**CAPN5 Calpain-5 in Bos taurus [F1MQD1]**

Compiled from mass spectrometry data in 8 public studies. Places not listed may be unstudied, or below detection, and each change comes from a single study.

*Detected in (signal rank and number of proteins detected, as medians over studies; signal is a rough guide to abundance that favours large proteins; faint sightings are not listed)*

arcuate nucleus [#1600 of 4300 (1 study)]
kidney [#2100 of 5200 (1 study)]
anterior pituitary [#2000 of 3800 (1 study)]

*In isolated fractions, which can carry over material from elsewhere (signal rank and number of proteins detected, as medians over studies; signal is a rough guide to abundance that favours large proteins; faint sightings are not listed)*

uterine fluid, extracellular vesicles [#140 of 1600 (2 studies, 89 to 180)]
seminal plasma, extracellular vesicles [#160 of 1800 (1 study)]
blood serum, filter-retained particles [#250 of 1100 (1 study)]
rod outer segments, membranes [#570 of 2900 (1 study)]